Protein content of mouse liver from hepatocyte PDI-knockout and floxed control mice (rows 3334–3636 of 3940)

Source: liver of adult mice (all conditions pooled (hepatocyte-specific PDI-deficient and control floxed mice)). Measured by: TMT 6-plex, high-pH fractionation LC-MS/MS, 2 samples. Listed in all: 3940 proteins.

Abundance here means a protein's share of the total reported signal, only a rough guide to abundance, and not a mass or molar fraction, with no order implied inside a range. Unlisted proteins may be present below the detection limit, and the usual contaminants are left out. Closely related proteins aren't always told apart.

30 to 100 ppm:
Acp5 [Q05117]; Agfg1 [Q8K2K6]; Angptl3 [Q9R182]; Ankrd28 [Q505D1]; Atp9b [P98195]; Bet1l [O35153]; C1qa [P98086]; Ccz1 [Q8C1Y8]; Cd163 [Q2VLH6]; Cdh5 [P55284]; Cnn2 [Q08093]; Cox6a1 [P43024]; Crip1 [P63254]; Cstb [Q62426]; Ctbs [Q8R242]; Cyba [Q61462]; Cyp2b19 [O55071]; Dhrs13 [Q5SS80]; Diablo [Q9JIQ3]; Ergic3 [Q9CQE7]; Fam20c/Fam20a [Q5MJS3]; Fam91a1 [Q3UVG3]; Gde1 [Q9JL56]; Ghr [P16882].
Grb7 [Q03160]; H1-0 [P10922]; Habp2 [Q8K0D2]; Hcls1 [P49710]; Hectd3 [Q3U487]; Hfe [P70387]; Hmox1 [P14901]; Impact [O55091]; Khdc4 [Q3TCX3]; Kif1b/Kif1a [Q60575]; Kif3b [Q61771]; Llgl2 [Q3TJ91]; Lsm8 [Q6ZWM4]; Lzic [Q8K3C3]; Max [P28574]; Mocs2 [Q9Z224]; Mrpl38 [Q8K2M0]; Mrpl53 [Q9D1H8]; Mrpl57 [Q9CQF8]; Mul1 [Q8VCM5]; Nadsyn1 [Q711T7]; Nfia [Q02780]; Nt5e [Q61503]; Nubp1 [Q9R060].
Nxf1 [Q99JX7]; Os9 [Q8K2C7]; Paf1 [Q8K2T8]; Pdcd10 [Q8VE70]; Pef1 [Q8BFY6]; Pja2/Pja1 [Q80U04]; Polr2a [P08775]; Polr2i [P60898]; Ppp2r5a [Q6PD03]; Ppp4r1 [Q8K2V1]; Rdh13 [Q8CEE7]; Rnf181 [Q9CY62]; Rusf1 [Q91W34]; Saa1/Saa2 [P05366]; Slc23a1 [Q9Z2J0]; Snrpa [Q62189]; Srr [Q9QZX7]; Thumpd3 [P97770]; Trappc6b [Q9D289]; U2surp [Q6NV83]; Ubl5 [Q9EPV8]; Ubl7 [Q91W67]; Ubr2 [Q6WKZ8]; Vps18 [Q8R307].
Vti1b [O88384]; Wipi2 [Q80W47].

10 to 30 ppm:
Abcb1a/Abcb1b [P21447]; Abcb6 [Q9DC29]; Abhd12 [Q99LR1]; Abhd3 [Q91ZH7]; Ada [P03958]; Add3 [Q9QYB5]; Ahsa2 [Q8N9S3]; Akap8l [Q9R0L7]; Appl1 [Q8K3H0]; Aqr [Q8CFQ3]; Arih2 [Q9Z1K6]; Arl6ip1 [Q9JKW0]; Armc6 [Q8BNU0]; Atp5f1d [Q9D3D9]; Atpaf2 [Q91YY4]; Bhmt2 [Q91WS4]; Bin3 [Q9JI08].
Bmp2k [Q91Z96]; Bst2 [Q8R2Q8]; Btf3l4 [Q9CQH7]; Bysl [O54825]; Cars2 [Q8BYM8]; Cav1 [P49817]; Cbr3 [Q8K354]; Cc2d1b [Q8BRN9]; Ccdc167 [Q9D162]; Ccnl2 [Q9JJA7]; Cd5l [Q9QWK4]; Cd74 [P04441]; Cdk11b [P24788]; Cdk18 [Q04899]; Cdkn1b [P46414]; Cds2 [Q99L43]; Chil3 [O35744].
Chtop [Q9CY57]; Ciao1 [Q99KN2]; Cideb [O70303]; Ckap4 [Q8BMK4]; Cmc2 [Q8K199]; Coa3 [Q9D2R6]; Copz2 [Q9JHH9]; Coq5 [Q9CXI0]; Cox16 [Q9CR63]; Cryab [P23927]; Cux1 [P70403]; Cyp4f3 [Q99N16]; Daam1 [Q8BPM0]; Dab2 [P98078]; Dctpp1 [Q9QY93]; Dennd10 [Q9D8N2]; Derl1 [Q99J56].
Dgat1 [Q9Z2A7]; Dock1 [Q8BUR4]; Dock2 [Q8C3J5]; Dock5 [B2RY04]; Dock7 [Q8R1A4]; Dpm1 [O70152]; Eif4e2 [Q8BMB3]; Eng [Q63961]; Epb41l5/Epb41l4b [Q8BGS1]; Etnk2 [A7MCT6]; Exosc6 [Q8BTW3]; Exosc8 [Q9D753]; F12 [Q80YC5]; Fam98a [Q3TJZ6]; Fbxo3 [Q9DC63]; Gatad2a [Q8CHY6]; Gatb [Q99JT1].
Gid8 [Q9D7M1]; Gimd1 [E9PW74]; Git1 [Q68FF6]; Glb1 [P23780]; Glmp [Q9JHJ3]; Gmfb [Q9CQI3]; Gng2 [P63213]; Gpkow [Q56A08]; Gprc5c [Q8K3J9]; H2-Q10 [P01898]; H3c2/H3c1 [P84228]; Hexim1 [Q8R409]; Hyal2 [O35632]; Igfbp2 [P47877]; Ikbke [Q9R0T8]; Ilf2 [Q9CXY6]; Irf2bpl [Q8K3X4].
Isy1 [Q69ZQ2]; Itch [Q8C863]; Itgb5 [O70309]; Itih3 [Q61704]; Jpt2 [Q6PGH2]; Kiaa1671 [Q8BRV5]; Kif2a [P28740]; Klhdc7a [A2APT9]; Kpna2 [P52293]; Lcat [P16301]; Letmd1 [Q924L1]; Lpcat3 [Q91V01]; Lsm14a [Q8K2F8]; Lsm14b [Q8CGC4]; Lztr1 [Q9CQ33]; Mad1l1 [Q9WTX8]; Maged1 [Q9QYH6].
Map2k1 [P31938]; Map3k19 [E9Q3S4]; Map4k4 [P97820]; Mapre2 [Q8R001]; Mbd3 [Q9Z2D8]; Mcl1 [P97287]; Mcrip2 [Q9CQB2]; Micall1 [Q8BGT6]; Mien1 [Q9CQ86]; Mif4gd [Q3UBZ5]; Mocs3 [A2BDX3]; Morf4l2 [Q9R0Q4]; Mrpl19 [Q9D338]; Mrpl34 [Q99N91]; Mrps18b [Q99N84]; Mrps28 [Q9CY16]; Mtm1 [Q9Z2C5].
Mtor [Q9JLN9]; Naa25 [Q8BWZ3]; Nck2 [O55033]; Ndufaf5 [A2APY7]; Ndufb11 [O09111]; Nek9 [Q8K1R7]; Nelfb [Q8C4Y3]; Nemf [Q8CCP0]; Nfx1 [B1AY10]; Nmnat3 [Q99JR6]; Nmt2 [O70311]; Notch2 [O35516]; Nrbp1 [Q99J45]; Nsdhl [Q9R1J0]; Nubp2 [Q9R061]; Nup37 [Q9CWU9]; Nup85 [Q8R480].
Orm1/Orm2 [Q60590]; Osbpl11 [Q8CI95]; Osbpl8 [B9EJ86]; Otulin [Q3UCV8]; Ig heavy chain V region AC38 205.12 (P06330); Pcnt [P48725]; Pdcl [Q9DBX2]; Pds5a [Q6A026]; Pex16 [Q91XC9]; Phactr4 [Q501J7]; Phka2 [Q8BWJ3]; Pla2g6 [P97819]; Ppp1r11 [Q8K1L5]; Ppp1r2 [Q9DCL8]; Ppp2r1b [Q7TNP2]; Ppp2r2d [Q925E7]; Ppp2r5c [Q60996].
Ppp4r2 [Q0VGB7]; Prkab1/Prkab2 [Q9R078]; Prkci [Q62074]; Proc [P33587]; Psmf1 [Q8BHL8]; Ptpn9 [O35239]; Pus1 [Q9WU56]; Uncharacterized protein C1orf198 homolog (Q8C3W1); Protein Njmu-R1 (Q9CYI0); Rabep2 [Q91WG2]; Ralgapa2 [A3KGS3]; Ranbp10 [Q6VN19]; Ranbp3 [Q9CT10]; Ranbp9 [P69566]; Rbm27 [Q5SFM8]; Rcc1 [Q8VE37]; Rdh10 [Q8VCH7].
Relch [Q148V7]; Rilp [Q5ND29]; Rint1 [Q8BZ36]; Rnf135 [Q9CWS1]; Rnf170 [Q8CBG9]; Rpp30 [O88796]; Rprd1a [Q8VDS4]; Saa4 [P31532]; Scamp2 [Q9ERN0]; Selenos [Q9BCZ4]; Shank3 [Q4ACU6]; Shoc2 [O88520]; Sigmar1 [O55242]; Smpd2 [O70572]; Smyd5 [Q3TYX3]; Snrpb/Snrpn [P27048]; Snx7 [Q9CY18].
Sod3 [O09164]; Sparc [P07214]; Sphk2 [Q9JIA7]; Spryd7 [Q3TFQ1]; Spta1 [P08032]; Sqstm1 [Q64337]; Srsf9 [Q9D0B0]; Steep1 [Q8VDP2]; Strn3 [Q9ERG2]; Strn4 [P58404]; Tax1bp1 [Q3UKC1]; Tbc1d13 [Q8R3D1]; Timmdc1 [Q8BUY5]; Tm7sf2 [Q71KT5]; Tm9sf1 [Q9DBU0]; Tmem245 [B1AZA5]; Tmem70 [Q921N7].
Toe1 [Q9D2E2]; Tp53rkb [Q99PW4]; Trappc12 [Q8K2L8]; Trmt2a [Q8BNV1]; Trmt5 [Q9D0C4]; Tsc22d1 [P62500]; Twf2 [Q9Z0P5]; Txn2 [P97493]; Ube2f/Ube2fb [Q9CY34]; Ube2l6 [Q9QZU9]; Urb1 [Q571H0]; Usp30 [Q3UN04]; Usp54 [Q8BL06]; Usp8 [Q80U87]; Vasp [P70460]; Vav2 [Q60992]; Was [P70315].
Wdr41 [Q3UDP0]; Wdr73 [Q9CWR1]; Xpot [Q9CRT8]; Zc3h11a [Q6NZF1]; Znf622 [Q91VY9]; Znf638 [Q61464]; Znf787 [Q8BIF9]; Zscan26 [Q5RJ54].